== At5g57460 – TPLATE complex muniscin-like in Arabidopsis thaliana [AT5G57460] ==

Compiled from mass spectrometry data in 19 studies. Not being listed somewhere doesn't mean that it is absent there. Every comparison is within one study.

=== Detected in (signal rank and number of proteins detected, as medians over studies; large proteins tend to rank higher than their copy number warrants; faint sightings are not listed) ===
• embryo — rank 780 of 1900 (1 study)
• leaf epidermis (Arabidopsis thaliana with Fusarium graminearum) — rank 1800 of 3600 (1 study)
• leaf epidermis — rank 2000 of 3700 (1 study)
• seedling — rank 2500 of 4700 (7 studies, 1700 to 2800)
• leaf — rank 2300 of 3700 (2 studies, 2200 to 2400)
• root — rank 3900 of 7600 (3 studies, 3800 to 4100)
• whole plant — rank 3200 of 4800 (2 studies, 3100 to 3200)

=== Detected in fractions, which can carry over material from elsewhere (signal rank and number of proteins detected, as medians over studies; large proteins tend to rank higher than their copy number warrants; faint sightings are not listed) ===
• cultured cells, clathrin-coated vesicles — rank 400 of 3400 (1 study)

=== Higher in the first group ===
• nitrogen starvation vs control with nitrogen, in atg8 nine-gene mutant [Arabidopsis thaliana plants]: 1.5x (n=4)

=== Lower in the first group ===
• 96 h white light vs 0 h (etiolated) [whole seedlings of Arabidopsis thaliana Col-0 grown 3 days in the dark]: 1.9x (n=3)
• carbon starvation vs control with carbon [Arabidopsis thaliana Col-0 plants]: 2.7x (n=4)
• carbon starvation vs control with carbon, in atg5 knockout [Arabidopsis thaliana plants]: 1.9x (n=4)
• carbon starvation vs control with carbon, in atg7 knockout [Arabidopsis thaliana plants]: 2.1x (n=4)
• carbon starvation vs control with carbon, in atg8 nine-gene mutant [Arabidopsis thaliana plants]: 5.1x (n=4)

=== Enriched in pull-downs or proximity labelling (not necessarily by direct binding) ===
• TPLATE-GFP pull-down vs Col-0 control [anti-GFP pull-downs from 4-day-old Arabidopsis thaliana seedlings]: quantified only in TPLATE-GFP (n=3)
• PNET1-TurboID pull-down vs wild type [streptavidin pull-downs of biotinylated proteins from 4-day-old Arabidopsis thaliana seedlings]: quantified only in PNET1-TurboID (n=2)
• TurboID-YFP-LTI6b pull-down vs untagged rhm1-1 background [streptavidin pull-downs from biotin-treated rhm1-1 mutant seedlings expressing TurboID-YFP-LTI6b vs streptavidin pull-downs from biotin-treated rhm1-1 mutant seedlings without TurboID construct]: quantified only in LTI6b in rhm1-1 (n=3)